== Growth factor receptor-bound protein 2 (GRB2) in Macaca mulatta [G7NGP6] ==

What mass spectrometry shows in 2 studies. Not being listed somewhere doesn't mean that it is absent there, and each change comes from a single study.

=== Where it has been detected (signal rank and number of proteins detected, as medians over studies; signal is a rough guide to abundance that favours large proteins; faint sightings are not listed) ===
spleen: rank 500 of 6400 (1 study)
frontal pole: rank 600 of 6000 (1 study)
superior temporal gyrus: rank 610 of 6000 (1 study)
supramarginal gyrus: rank 700 of 6200 (1 study)
hippocampus: rank 700 of 5800 (1 study)
hypothalamus: rank 780 of 6100 (1 study)
ileocecum: rank 900 of 5300 (1 study)
pituitary gland: rank 1100 of 7200 (1 study)
thymus: rank 1200 of 6800 (1 study)
femoral artery: rank 830 of 3500 (1 study)
skeletal muscle: rank 640 of 2000 (1 study)
duodenum: rank 1100 of 5900 (1 study)
aortic arch: rank 1000 of 4800 (1 study)
stomach: rank 1200 of 6600 (1 study)
uterus: rank 1100 of 4800 (1 study)
cecum: rank 1300 of 6500 (1 study)
entorhinal cortex: rank 590 of 1300 (1 study)
femoral vein: rank 970 of 3300 (1 study)
carotid artery: rank 1200 of 4500 (1 study)
adrenal gland: rank 1500 of 7100 (1 study)
lung: rank 1500 of 6200 (1 study)
fallopian tube: rank 1600 of 6400 (1 study)
primary visual cortex: rank 760 of 1200 (1 study)
facial skin: rank 1400 of 3400 (1 study)
ovary: rank 1600 of 4400 (1 study)
pancreas: rank 1800 of 5300 (1 study)
thyroid gland: rank 1900 of 5000 (1 study)
heart: rank 2000 of 3300 (1 study)
kidney: rank 2800 of 5900 (1 study)
liver: rank 2900 of 4900 (1 study)